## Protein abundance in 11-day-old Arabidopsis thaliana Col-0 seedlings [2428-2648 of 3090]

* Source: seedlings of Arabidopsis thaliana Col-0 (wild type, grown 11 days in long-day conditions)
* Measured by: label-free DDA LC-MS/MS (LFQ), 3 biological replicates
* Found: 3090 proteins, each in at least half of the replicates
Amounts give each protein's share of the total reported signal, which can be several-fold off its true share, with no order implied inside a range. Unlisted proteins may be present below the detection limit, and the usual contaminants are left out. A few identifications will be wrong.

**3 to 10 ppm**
ACX1.2 (Putative peroxisomal acyl-coenzyme A oxidase 1.2) [Q9ZQP2]; APG (GDSL esterase/lipase APG) [Q9LU14]; ARC6 (Protein ACCUMULATION AND REPLICATION OF CHLOROPLASTS 6, chloroplastic) [Q9FIG9]; ARF3 (ADP-ribosylation factor 3) [P40940]; ARL8A (ADP-ribosylation factor-like protein 8a) [Q8VY57]; At1g06510 (unknown protein) [AT1G06510]; At1g07080 (Thioredoxin superfamily protein) [AT1G07080]; At1g07750 (RmlC-like cupins superfamily protein) [AT1G07750]; AT1G09850.1 (xylem bark cysteine peptidase 3); AT1G11930 (Predicted pyridoxal phosphate-dependent enzyme, YBL036C type).
At1g19880 (Regulator of chromosome condensation (RCC1) family protein) [AT1G19880]; At1g23440 (Peptidase C15, pyroglutamyl peptidase I-like) [AT1G23440]; At1g26761 (Arabinanase/levansucrase/invertase) [AT1G26761]; AT1G27170 (transmembrane receptors); At1g30440 (BTB/POZ domain-containing protein At1g30440) [Q9S9Q9]; At1g33811 (GDSL esterase/lipase At1g33811) [Q8L5Z1]; AT1G36280 (L-Aspartase-like family protein); At1g36730 (Probable eukaryotic translation initiation factor 5-1) [Q9C8F1]; At1g41830 (SKU5-similar 6) [AT1G41830]; At1g47640 (unknown protein) [AT1G47640].
At1g47710 (Serpin-ZX) [Q9S7T8]; AT1G48620.1 (high mobility group A5); At1g49975 (INVOLVED IN: photosynthesis) [AT1G49975]; At1g55890 (Small ribosomal subunit protein mS78 (rPPR3a)) [Q9LG23]; At1g64500 (Glutaredoxin family protein) [AT1G64500]; At1g65230 (Transmembrane protein, putative (DUF2358)) [AT1G65230]; AT1G69510 (cAMP-regulated phosphoprotein 19-related protein); At1g71840 (transducin family protein / WD-40 repeat family protein) [AT1G71840]; AT1G72880 (Survival protein SurE-like phosphatase/nucleotidase); AT1G73170 (P-loop containing nucleoside triphosphate hydrolases superfamily protein).
AT1G73180 (Eukaryotic translation initiation factor eIF2A family protein); At1g75680 (Endoglucanase 10) [Q8LCP6]; At1g77670 (Pyridoxal phosphate (PLP)-dependent transferases superfamily protein) [AT1G77670]; At1g78140 (Uncharacterized methyltransferase At1g78140, chloroplastic) [Q8LBV4]; At1g79990 (Coatomer subunit beta'-1) [Q9CAA0]; At2g14880 (SWIB/MDM2 domain superfamily protein) [AT2G14880]; At2g17033 (Pentatricopeptide repeat-containing protein At2g17033) [Q8GWA9]; At2g25310 (Protein of unknown function (DUF2012)) [AT2G25310]; At2g27290 (Protein of unknown function (DUF1279)) [AT2G27290]; At2g34970 (Trimeric LpxA-like enzyme) [AT2G34970].
At2g35450 (catalytics) [AT2G35450]; At2g41950 (unknown protein) [AT2G41950]; AT2G43180 (Phosphoenolpyruvate carboxylase family protein); At2g45060 (Alanine-tRNA ligase) [AT2G45060]; AT2G46100 (Nuclear transport factor 2 (NTF2) family protein); At3g09210 (plastid transcriptionally active 13) [AT3G09210]; At3g10840 (alpha/beta-Hydrolases superfamily protein) [AT3G10840]; AT3G11070.1 (Outer membrane OMP85 family protein); AT3G12670.1 (CTP synthase family protein); AT3G15450 (Aluminium induced protein with YGL and LRDR motifs).
At3g17930 (unknown protein) [AT3G17930]; At3g17940 (Galactose mutarotase-like superfamily protein) [AT3G17940]; At3g20680 (Domain of unknown function (DUF1995)) [AT3G20680]; At3g53970 (Probable proteasome inhibitor) [Q9M330]; AT3G59870.1 (unknown protein); At3g61080 (Protein-ribulosamine 3-kinase, chloroplastic) [Q9LEW8]; AT4G03200 (catalytics); At4g13180 (NAD(P)-binding Rossmann-fold superfamily protein) [AT4G13180]; At4g13720 (Inosine triphosphate pyrophosphatase) [Q8L968]; At4g26870 (Aspartate--tRNA ligase 1, cytoplasmic) [Q8H104].
At4g27640 (ARM repeat superfamily protein) [AT4G27640]; AT4G29260.1 (HAD superfamily, subfamily IIIB acid phosphatase); At4g29680 (Alkaline-phosphatase-like family protein) [AT4G29680]; At4g35360 (Pantothenate kinase) [AT4G35360]; AT4G37210 (Tetratricopeptide repeat (TPR)-like superfamily protein); At5g03900 (Uncharacterized protein At5g03900, chloroplastic) [Q8GW20]; At5g04710 (Zn-dependent exopeptidases superfamily protein) [AT5G04710]; AT5G05520.1 (Outer membrane OMP85 family protein); AT5G11330 (FAD/NAD(P)-binding oxidoreductase family protein); AT5G11480.1 (P-loop containing nucleoside triphosphate hydrolases superfamily protein).
At5g11580 (Regulator of chromosome condensation (RCC1) family protein) [AT5G11580]; At5g11680 (FUNCTIONS IN: molecular_function unknown) [AT5G11680]; AT5G11720.1 (Glycosyl hydrolases family 31 protein); At5g11810 (unknown protein) [AT5G11810]; At5g13560 (unknown protein) [AT5G13560]; AT5G15610 (Proteasome component (PCI) domain protein); At5g16590 (Probable inactive receptor kinase At5g16590) [Q9FMD7]; AT5G21060 (Glyceraldehyde-3-phosphate dehydrogenase-like family protein); AT5G22340.1 (unknown protein); At5g23250 (Succinate--CoA ligase [ADP-forming] subunit alpha-2, mitochondrial) [Q8LAD2].
At5g23920 (unknown protein) [AT5G23920]; At5g42850 (Thioredoxin-like protein Clot) [Q9FMN4]; AT5G44720 (Molybdenum cofactor sulfurase family protein); At5g55070 (Dihydrolipoyllysine-residue succinyltransferase component of 2-oxoglutarate dehydrogenase complex 1, mitochondrial) [Q9FLQ4]; At5g57330 (Galactose mutarotase-like superfamily protein) [AT5G57330]; At5g58800 (Probable NAD(P)H dehydrogenase (quinone) FQR1-like 3) [Q9LUX9]; At5g62140 (unknown protein) [AT5G62140]; AT5G64250 (Aldolase-type TIM barrel family protein); At5g66550 (Maf-like protein) [AT5G66550]; At5g67150 (HXXXD-type acyl-transferase family protein) [AT5G67150].
ATJ2 (Chaperone protein dnaJ 2) [P42825]; ATTI4 (Defensin-like protein 196) [Q8RYE7]; BCCP2 (Biotin carboxyl carrier protein of acetyl-CoA carboxylase 2, chloroplastic) [Q9LLC1]; BGAL10 (Beta-galactosidase 10) [Q9FN08]; BT1 (Adenine nucleotide transporter BT1, chloroplastic/mitochondrial) [Q9SUV1]; CBP20 (Nuclear cap-binding protein subunit 2) [Q9XFD1]; CBSX1 (CBS domain-containing protein CBSX1, chloroplastic) [O23193]; CCR1 (Cinnamoyl-CoA reductase 1) [Q9S9N9]; CDI (Protein CDI) [Q9XIP8]; CFM2 (CRM-domain containing factor CFM2, chloroplastic) [Q8L7C2].
CLPD (Chaperone protein ClpD, chloroplastic) [P42762]; CM1 (Chorismate mutase 1, chloroplastic) [P42738]; CML12 (Calmodulin-like protein 12) [P25071]; CML20 (Probable calcium-binding protein CML20) [O82659]; CPN60B4 (Chaperonin 60 subunit beta 4, chloroplastic) [Q9C667]; CRP1 (Pentatricopeptide repeat-containing protein At5g42310, chloroplastic) [Q8L844]; CRT3 (Calreticulin-3) [O04153]; CSI1 (Protein CELLULOSE SYNTHASE INTERACTIVE 1) [F4IIM1]; CSLE1 (Cellulose synthase-like protein E1) [Q8VZK9]; CSN1 (COP9 signalosome complex subunit 1) [P45432].
CSN7 (COP9 signalosome complex subunit 7) [Q94JU3]; CSY2 (Citrate synthase 2, peroxisomal) [Q9LXS6]; CSY3 (Citrate synthase 3, peroxisomal) [Q9SJH7]; CYP71B6 (Cytochrome P450 71B6) [O65787]; CYSD1/DES1 (Bifunctional L-3-cyanoalanine synthase/cysteine synthase D1) [Q9S6Z7]; D14 (Strigolactone esterase D14) [Q9SQR3]; DELTA-ADR (AP-3 complex subunit delta) [Q9C744]; DELTA-OAT (Ornithine aminotransferase, mitochondrial) [Q9FNK4]; DIR20 (Dirigent protein 20) [Q9C891]; DLD (D-lactate dehydrogenase [cytochrome], mitochondrial) [Q94AX4].
DRT102 (DNA damage-repair/toleration protein DRT102) [Q05212]; EIF2A (Eukaryotic translation initiation factor 2 subunit alpha) [Q9FE78]; EIF4B3 (Eukaryotic translation initiation factor 4B3) [Q9SZP8]; EIF4G (Eukaryotic translation initiation factor 4G) [Q76E23]; ENO3 (Cytosolic enolase 3) [Q9ZW34]; ENT1 (Equilibrative nucleotide transporter 1) [Q8VXY7]; EPSIN1 (Clathrin interactor EPSIN 1) [Q8VY07]; EPSIN2 (Clathrin interactor EPSIN 2) [Q67YI9]; ETFA (Electron transfer flavoprotein subunit alpha, mitochondrial) [Q9C6I6]; EXL1 (Protein EXORDIUM-like 1) [Q9C6E4].
EXL2 (Protein EXORDIUM-like 2) [Q9FE06]; FAD-OXR (Berberine bridge enzyme-like 22) [Q9SUC6]; FER (Receptor-like protein kinase FERONIA) [Q9SCZ4]; FTSHI2 (Probable inactive ATP-dependent zinc metalloprotease FTSHI 2, chloroplastic) [A8MPR5]; FTSHI5 (Probable inactive ATP-dependent zinc metalloprotease FTSHI 5, chloroplastic) [F4J3N2]; GAMMA-ADR (AP-1 complex subunit gamma-1) [Q84K16]; GAPCP1/GAPCP2 (Glyceraldehyde-3-phosphate dehydrogenase GAPCP1, chloroplastic) [Q9SAJ6]; GER2 (Putative GDP-L-fucose synthase 2) [Q9LMU0]; GLN1-1 (Glutamine synthetase cytosolic isozyme 1-1) [Q56WN1]; GLU2 (Ferredoxin-dependent glutamate synthase 2, chloroplastic) [Q9T0P4].
GNAT7 (GCN5-related N-acetyltransferase 7, chloroplastic) [Q94AC8]; GPAT4 (Glycerol-3-phosphate 2-O-acyltransferase 4) [Q9LMM0]; HAG2 (Histone acetyltransferase type B catalytic subunit) [Q9FJT8]; HEN2 (DExH-box ATP-dependent RNA helicase DExH10) [Q9ZVW2]; HIPL1 (HIPL1 protein) [Q9SSG3]; HIR1 (Hypersensitive-induced response protein 1) [Q9FM19]; HMGB2 (High mobility group B protein 2) [O49596]; HSP90-1 (Heat shock protein 90-1) [P27323]; HTR2/At5g65350 (Histone H3.1) [P59226]; IBR3 (Probable acyl-CoA dehydrogenase IBR3) [Q8RWZ3].
ISA1 (Isoamylase 1, chloroplastic) [O04196]; ITPK1 (Inositol-tetrakisphosphate 1-kinase 1) [Q9SBA5]; KING1 (SNF1-related protein kinase regulatory subunit gamma-1) [Q8LBB2]; KTI4 (Kunitz trypsin inhibitor 4) [Q8RXD5]; LCY1 (Lycopene beta cyclase, chloroplastic) [Q38933]; MDC12.19 (Protein GET4) [Q6GKV1]; MES3 (Methylesterase 3) [O80477]; MIC60 (MICOS complex subunit MIC60, mitochondrial) [Q9ASV5]; MIND1 (Septum site-determining protein minD homolog, chloroplastic) [Q9MBA2]; MPK4/MPK11 (Mitogen-activated protein kinase 4) [Q39024].
MPPalpha2 (Probable mitochondrial-processing peptidase subunit alpha-2, chloroplastic/mitochondrial) [O04308]; ND5 (NADH-ubiquinone oxidoreductase chain 5) [P29388]; ndhD (NAD(P)H-quinone oxidoreductase chain 4, chloroplastic) [P26288]; NOP5-1 (Probable nucleolar protein 5-1) [O04658]; NRPB3/NRPD3B (DNA-directed RNA polymerases II, IV and V subunit 3) [Q39211]; NTR1 (Thioredoxin reductase 1, mitochondrial) [Q39243]; OBGL (GTP-binding protein OBGC, chloroplastic) [Q8L7L0]; P2 (NADP-dependent alkenal double bond reductase P2) [Q39173]; PAB1 (Proteasome subunit alpha type-2-A) [O23708]; PAF2 (Proteasome subunit alpha type-1-B) [O23712].
PCMP-A2 (Pentatricopeptide repeat-containing protein At4g18520, chloroplastic) [Q0WNP3]; PDAT1 (Phospholipid:diacylglycerol acyltransferase 1) [Q9FNA9]; PDC2 (Pyruvate decarboxylase 2) [Q9FFT4]; PDE338 (Protein PIGMENT DEFECTIVE 338, chloroplastic) [Q9M9H4]; PDIL1-6 (Protein disulfide isomerase-like 1-6) [Q66GQ3]; PER17 (Peroxidase 17) [Q9SJZ2]; PER70 (Peroxidase 70) [Q9FMI7]; PERK1 (Proline-rich receptor-like protein kinase PERK1) [Q9LV48]; PEX11B (Peroxisomal membrane protein 11B) [Q9STY0]; PFK7/PFK3 (ATP-dependent 6-phosphofructokinase 7) [Q9C5J7].
PGIP1 (Polygalacturonase inhibitor 1) [Q9M5J9]; PGL5 (Probable 6-phosphogluconolactonase 5) [Q8LEV7]; PIP2-3 (Aquaporin PIP2-3) [P30302]; PMAT1 (Phenolic glucoside malonyltransferase 1) [Q940Z5]; PP2A1/PP2A2/PP2A5 (Serine/threonine-protein phosphatase PP2A-1 catalytic subunit) [Q07099]; PPH1 (Protein phosphatase 2C 57) [P49599]; PRS5 (Ribose-phosphate pyrophosphokinase 5, chloroplastic) [O64888]; PTI11 (PTI1-like tyrosine-protein kinase 1) [Q8H1G6]; PUX4 (Plant UBX domain-containing protein 4) [Q8RWU7]; PYD3 (Beta-ureidopropionase) [Q8H183].
RACK1C (Small ribosomal subunit protein RACK1x) [Q9LV28]; RANBP1C (Ran-binding protein 1 homolog c) [P92985]; RBP47A (Polyadenylate-binding protein RBP47A) [F4I3B3]; RE (Protein RETICULATA, chloroplastic) [B9DFK5]; RH6 (DEAD-box ATP-dependent RNA helicase 6) [Q94BV4]; RH8 (DEAD-box ATP-dependent RNA helicase 8) [Q8RXK6]; RIBA2 (Monofunctional riboflavin biosynthesis protein RIBA 2, chloroplastic) [Q6NLQ7]; RNC1 (Ribonuclease III domain-containing protein RNC1, chloroplastic) [Q9SZV0]; RNP1 (Heterogeneous nuclear ribonucleoprotein 1) [Q8W034]; RPL12B (Large ribosomal subunit protein uL11y) [Q9LFH5].
RPL35B (Large ribosomal subunit protein uL29y) [O80626]; RPN1B (26S proteasome non-ATPase regulatory subunit 2 homolog B) [Q6XJG8]; RPN8A (26S proteasome non-ATPase regulatory subunit 7 homolog A) [O24412]; RPN9B (26S proteasome non-ATPase regulatory subunit 13 homolog B) [Q8GYA6]; SCAMP3 (Secretory carrier-associated membrane protein 3) [Q9M5P2]; SEC10a (Exocyst complex component SEC10a) [X5JA13]; SEC15B (Exocyst complex component SEC15B) [F4JHH5]; SEC5A (Exocyst complex component SEC5A) [Q8S3U9]; SLY1 (SEC1 family transport protein SLY1) [Q9SL48]; SNX1 (Sorting nexin 1) [Q9FG38].
SS2 (Starch synthase 2, chloroplastic/amyloplastic) [Q9MAC8]; SS3 (Starch synthase 3, chloroplastic/amyloplastic) [F4IAG2]; STR15 (Rhodanese-like domain-containing protein 15, chloroplastic) [Q38853]; TMK4 (Receptor-like kinase TMK4) [Q9LK43]; TPS8 (Probable alpha,alpha-trehalose-phosphate synthase [UDP-forming] 8) [Q0WUI9]; TRX5 (Thioredoxin H5) [Q39241]; UBA2 (Ubiquitin-activating enzyme E1 2) [P92974]; UBC13/UBC7 (Ubiquitin-conjugating enzyme E2 13) [Q42541]; UGGT (UDP-glucose:glycoprotein glucosyltransferase) [Q0WL80]; UPF1 (Regulator of nonsense transcripts 1 homolog) [Q9FJR0].
UROS (Uroporphyrinogen-III synthase, chloroplastic) [O48721].